**Pphln1, Periphilin-1, Mus musculus**

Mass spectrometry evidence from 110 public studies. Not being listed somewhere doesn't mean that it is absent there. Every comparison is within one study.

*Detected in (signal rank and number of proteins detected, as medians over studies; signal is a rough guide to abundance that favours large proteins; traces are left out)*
- Th17 cells — rank 810 of 6000 (1 study)
- Hepa 1-6 cells — rank 1400 of 7800 (1 study)
- MH22a cells — rank 1300 of 6300 (1 study)
- spermatogonia — rank 2300 of 7300 (1 study)
- posterior presomitic mesoderm — rank 2600 of 7400 (1 study)
- bone marrow inflammatory monocytes — rank 2500 of 6700 (1 study)
- spermatocytes — rank 2600 of 7000 (1 study)
- somites — rank 2800 of 7500 (1 study)
- anterior presomitic mesoderm — rank 2900 of 7500 (1 study)
- naive CD4+ T cells — rank 2300 of 4500 (1 study)
- microglia — rank 2800 of 7000 (3 studies, 2800 to 5300)
- round spermatids — rank 2800 of 7000 (1 study)
- embryo — rank 2600 of 5700 (1 study)
- BV-2 cells — rank 2700 of 6200 (3 studies, 2500 to 5200)
- activated splenocytes — rank 2500 of 5000 (1 study)
- kidney medullary cells — rank 2300 of 4200 (1 study)
- pancreatic cancer cells — rank 3100 of 7100 (1 study)
- Neuro-2a cells — rank 3100 of 7200 (2 studies, 2900 to 3400)
- testis — rank 3400 of 8400 (5 studies, 3100 to 5400)
- embryonic stem cells — rank 2900 of 5900 (12 studies, middle half 2300 to 4000)
- spinal cord stem cell cultures — rank 2700 of 4900 (1 study)
- small cell lung cancer cells — rank 3000 of 5700 (1 study)
- mIMCD-3 cells — rank 2800 of 5100 (2 studies)
- CD4+ T cells — rank 3300 of 7100 (6 studies, 3100 to 4300)
- head — rank 3000 of 5800 (1 study)
- T cells — rank 3300 of 6800 (2 studies, 2400 to 4300)
- gastruloids — rank 2900 of 5000 (1 study)
- immortalized bone marrow-derived macrophages — rank 3000 of 5100 (1 study)
- primary myoblasts — rank 2700 of 4100 (1 study)
- Th2 cells — rank 3500 of 7100 (1 study)
- NIH-3T3 cells — rank 3500 of 6800 (2 studies, 3300 to 3700)
- embryonic fibroblasts — rank 3500 of 6500 (5 studies, 2500 to 5600)
- heart — rank 3100 of 4900 (1 study)
- cardiac outflow tract — rank 3500 of 6200 (1 study)
- mini-oocytes — rank 3500 of 6000 (1 study)
- ovary — rank 4100 of 7900 (1 study)
- kidney tubules — rank 3800 of 6600 (1 study)
- pluripotent stem cells — rank 3900 of 7000 (1 study)
- lung fibroblasts — rank 3900 of 7100 (1 study)
- CD8+ T cells — rank 3900 of 7100 (5 studies, 2900 to 4300)
- colon epithelium (Mus musculus with Citrobacter rodentium) — rank 3700 of 6300 (1 study)
- IMG microglial cells — rank 4200 of 7800 (2 studies, 3900 to 4400)
- hepatoma cells — rank 4400 of 8600 (1 study)
- CGR8 cells — rank 3700 of 6000 (1 study)
- retina — rank 4400 of 7700 (1 study)
- bone marrow-derived macrophages — rank 4500 of 7800 (1 study)
- thoracic aorta — rank 4600 of 7900 (1 study)
- B cells — rank 4100 of 6000 (1 study)
- glomerulus — rank 4500 of 7400 (2 studies, 3900 to 5100)
- kidney — rank 5500 of 11000 (1 study)
- lymph node T cells — rank 4500 of 7000 (1 study)
- J774A.1 cells — rank 4100 of 5900 (1 study)
- colon epithelial cells — rank 4700 of 7700 (1 study)
- fibroblasts — rank 4800 of 7900 (1 study)
- brain — rank 5500 of 9700 (2 studies, 5100 to 5900)
- B16-F10 cells — rank 4900 of 7400 (1 study)
- colon — rank 5400 of 8800 (1 study)
- intestinal epithelial cells — rank 5000 of 7300 (1 study)
- spinal cord macrophages — rank 5800 of 8400 (1 study)

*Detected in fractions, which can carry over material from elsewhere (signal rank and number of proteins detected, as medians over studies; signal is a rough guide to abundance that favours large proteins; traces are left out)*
- leptotene/zygotene spermatocytes, chromatin — rank 390 of 1700 (1 study)
- embryonic stem cells, chromatin — rank 740 of 6100 (2 studies, 360 to 1100)
- embryonic stem cells, mitotic chromosomes — rank 660 of 3100 (1 study)
- liver, nucleus — rank 720 of 2800 (1 study)
- pluripotent stem cells, chromatin — rank 1200 of 5600 (1 study)
- embryonic stem cells, nucleus — rank 1700 of 6700 (1 study)

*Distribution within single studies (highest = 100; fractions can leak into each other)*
- microglia 100, BV-2 cells 14
- fractions of neural stem cells: nucleus 100, whole 38, cytosol 26

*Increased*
- B cells purified from lymph nodes of adult C57BL/6 mice; anti-CD40 + IL-4 (40 h) vs naive: 2.1x (n=3)
- B cells purified from lymph nodes of adult C57BL/6 mice; anti-IgM + anti-CD40 + IL-4 (40 h) vs naive: 1.7x (n=3)
- B cells purified from lymph nodes of adult C57BL/6 mice; anti-IgM + IL-4 (40 h) vs naive: 2.2x (n=3)
- EpCAM+ colonic epithelial cells sorted from distal colon of C57BL/6 mice; wild-type C. rodentium-attached cells (6 dpi) vs uninfected: 1.6x (n=3)
- EpCAM+ colonic epithelial cells sorted from distal colon of C57BL/6 mice; CRM12 C. rodentium-attached cells (6 dpi) vs uninfected: 1.4x (n=3)
- mouse embryonic fibroblasts and early iPSC colonies during reprogramming with Yamanaka factors; CYLD-deficient vs wild-type, day 4 of reprogramming: 1.9x (n=3)
- mouse embryonic stem cells (E14TG2a) differentiated towards epiblast-like cells; 48 h of epiblast-like cell induction vs untreated: 4.1x (n=4)
- mouse embryonic stem cells (E14TG2a) differentiated towards epiblast-like cells; 72 h of epiblast-like cell induction vs untreated: 4.7x (n=4)
- mouse E14Tg2a embryonic stem cells; serum/LIF steady state vs 2iL ground state: 2.6x (n=3)
- mouse E14Tg2a embryonic stem cells; epiblast-like stem cells (72 h) vs 2iL ground state: 3.8x (n=3)
- mouse E14Tg2a embryonic stem cells; 2iL to serum/LIF for 3 days vs 2iL: 2.6x (n=3)
- mouse E14Tg2a embryonic stem cells; 2iL to serum/LIF for 7 days vs 2iL: 2.4x (n=3)
- mouse embryonic stem cell-derived gastruloids; 48 h vs 0 h: 1.8x (n=3)
- immortalized mouse macrophages (wild type); LPS (6 h) vs untreated: 4.2x (n=3)
- immortalized mouse macrophages (wild type); LPS (24 h) vs untreated: 2.9x (n=3)
- immortalized mouse macrophages with CRISPR MARCKS knockout; LPS (6 h) vs untreated, in MARCKS knockout cells: 2.5x (n=3)
- immortalized mouse macrophages with CRISPR MARCKS knockout; LPS (24 h) vs untreated, in MARCKS knockout cells: 3.9x (n=3)
- intestinal epithelial cells isolated from the colon of mice; wild-type Citrobacter rodentium infection vs uninfected: 2x (n=2)
- distant normal liver tissue of mice with hepatocellular carcinoma; HCC recurrence vs no recurrence: quantified only in Recurrent (n=7)
- sorted male germ cells from mouse testis; round spermatids vs late diplotene spermatocytes: 1.9x (n=3)

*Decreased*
- primary B cells from mouse lymph nodes; activated vs naive: 5.9x (n=3)
- B cells purified from lymph nodes of adult C57BL/6 mice; anti-CD40 (40 h) vs naive: 1.8x (n=3)
- membrane fraction of bone marrow cells from INR leukemic mice co-cultured with bone marrow endothelial cells; Compound 27 Elovl1 inhibitor (7 days) vs vehicle: 2.5x (n=3)
- EpCAM+ colonic epithelial cells sorted from distal colon of C57BL/6 mice; C. rodentium-attached vs non-attached cells, CRM12 infection at 6 dpi: 1.3x (n=3)
- in vitro activated cytotoxic T lymphocytes from mouse, maintained in IL-2; cycloheximide vs none, during 4.5 h anti-CD3 restimulation, wild type: 1.8x (n=4)
- mouse E14Tg2a embryonic stem cells; CHIR99021 only (PD0325901 withdrawn) for 3 days vs 2iL: quantified only in 2iL control (n=3)
- mouse EPP2 pancreatic cancer cells with doxycycline-induced Cas9; Elp3 knockout vs control, both with 50 nM rapamycin: 1.8x (n=5)
- mouse EPP2 pancreatic cancer cells with doxycycline-induced Cas9; 50 nM rapamycin (40 h) vs DMSO in Elp3 knockout cells: 1.5x (n=5)
- liver of mice fed a choline-deficient, L-amino acid-defined, high-fat diet; Cideb ASO vs control ASO, both on CDAHFD: 1.5x (n=6)
- cultured primary mouse mast cells; IgE, IL-4 and IL-33 vs untreated: 1.8x (n=4)
- primary hepatocytes isolated from liver of adult male C57BL/6NTac mice and 2D-cultured vs liver of adult male C57BL/6NTac mice; 24 h 2D culture of primary hepatocytes vs whole liver: quantified only in Liver (n=8)

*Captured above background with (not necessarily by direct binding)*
- mitotic lysate pellet of metaphase-arrested mouse E14Tg2a embryonic stem cells; flow-sorted mitotic chromosomes vs mitotic lysate pellet: 5.5x (n=3)
- anti-GFP pull-downs from nuclear extracts of mouse embryonic stem cells carrying inducible emGFP-RBM15; emGFP-RBM15 pull-down (doxycycline-induced) vs uninduced control pull-down: 2x (n=2)
- anti-EED pull-downs from mouse trophoblast stem cells; EED pull-down from wild-type vs Eed knockout cells: 2x (n=3)

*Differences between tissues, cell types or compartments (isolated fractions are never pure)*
- FACS-sorted cells from mouse embryonic stem cell-derived gastruloids; BFP-positive vs reporter-negative cells: 2.3x lower (n=3)
- FACS-sorted cells from mouse embryonic stem cell-derived gastruloids; RFP-positive vs reporter-negative cells: 1.5x lower (n=3)
- Mus musculus; liver vs brain: 1.3x lower (n=2)
- Mus musculus nuclear extract; lung vs liver, ZT7: 2.3x lower (n=3)
- mouse neural stem cells; nucleus vs whole cell input: 2.7x higher (n=4)
- mouse neural stem cells; nucleus vs cytosol: 3.9x higher (n=4)

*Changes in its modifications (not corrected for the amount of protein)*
- S124 phosphorylation (Q8K2H1): ULK1/ULK2 double knockout mouse embryonic fibroblasts; HBSS starvation (1 h) vs fed DMEM, in ULK1-re-expressing cells: 2.4x lower (n=5)
- S147 phosphorylation (Q8K2H1): mouse 3T3-L1 adipocytes differentiated in culture; chronic insulin vs untreated, both insulin-stimulated: 1.8x higher (n=4)
- S147 phosphorylation (Q8K2H1): mouse 3T3-L1 adipocytes differentiated in culture; dexamethasone vs untreated, both insulin-stimulated: 1.6x higher (n=4)
- S147 phosphorylation (Q8K2H1): mouse Ba/F3 pro-B cells expressing JAK2 V617F; MEK inhibitor vs DMSO: quantified only in MEK inhibitor (n=4)
- S147 phosphorylation (Q8K2H1): mouse embryonic stem cells (E14TG2a) differentiated towards epiblast-like cells; 1 h of epiblast-like cell induction vs untreated: 3x lower (n=4)
- S147 phosphorylation (Q8K2H1): mouse embryonic stem cells (E14TG2a) differentiated towards epiblast-like cells; 72 h of epiblast-like cell induction vs untreated: 3.9x higher (n=4)
- S147 phosphorylation (Q8K2H1): Erk1-knockout, Erk2-null mouse embryonic stem cells expressing analogue-sensitive Erk2 Q103A and inducible cRAF-ErT2; 4OHT induction of cRAF-ErT2 (2 h) vs non-induced, both with DMSO: 1.4x lower (n=3)
- S147 phosphorylation (Q8K2H1): Erk1-knockout, Erk2-null mouse embryonic stem cells expressing analogue-sensitive Erk2 Q103A and inducible cRAF-ErT2; 1-NM-PP1 vs DMSO pretreatment, both with 4OHT induction: 1.4x higher (n=3)
- S154 phosphorylation (Q8K2H1): mouse 3T3-L1 adipocytes differentiated in culture; chronic insulin vs untreated, both insulin-stimulated: 2x higher (n=4)
- S215 phosphorylation (Q8K2H1): mouse 3T3-L1 adipocytes differentiated in culture; insulin (100 nM, 10 min) vs no insulin, in antimycin A-treated cells: 1.5x lower (n=4)
- S215 phosphorylation (Q8K2H1): mouse 3T3-L1 adipocytes differentiated in culture; chronic insulin vs untreated, both insulin-stimulated: 1.7x higher (n=4)
- S215 phosphorylation (Q8K2H1): ULK1/ULK2 double knockout mouse embryonic fibroblasts; HBSS starvation (1 h) vs fed DMEM, in ULK1-re-expressing cells: 2.2x higher (n=5)
- S219 phosphorylation (Q8K2H1): mouse 3T3-L1 adipocytes differentiated in culture; chronic insulin vs untreated, both insulin-stimulated: 1.7x higher (n=4)
- S219 phosphorylation (Q8K2H1): ULK1/ULK2 double knockout mouse embryonic fibroblasts; HBSS starvation (1 h) vs fed DMEM, in ULK1-re-expressing cells: 1.5x lower (n=5)
- S219 phosphorylation (Q8K2H1): left ventricle tissue of adult mice; enalapril and metoprolol vs saline, in sham-operated mice: 1.8x higher (n=6)
- S221 phosphorylation (Q8K2H1): Erk1-knockout, Erk2-null mouse embryonic stem cells expressing analogue-sensitive Erk2 Q103A and inducible cRAF-ErT2; 4OHT induction of cRAF-ErT2 (2 h) vs non-induced, both with DMSO: 1.7x lower (n=3)
- S222 phosphorylation (Q8K2H1): mouse 3T3-L1 adipocytes differentiated in culture; dexamethasone vs untreated, both insulin-stimulated: 8.3x higher (n=4)
- S222 phosphorylation (Q8K2H1): mouse embryonic stem cells (E14TG2a) differentiated towards epiblast-like cells; 72 h of epiblast-like cell induction vs untreated: 15x higher (n=4)
- S224 phosphorylation (Q8K2H1): mouse Ba/F3 pro-B cells expressing JAK2 V617F; Ybx1 shRNA knockdown vs non-targeting shRNA: quantified only in Ybx1 knockdown (n=4)
- T214 phosphorylation (Q8K2H1): ULK1/ULK2 double knockout mouse embryonic fibroblasts; HBSS starvation (1 h) vs fed DMEM, in ULK1-re-expressing cells: 2.1x higher (n=5)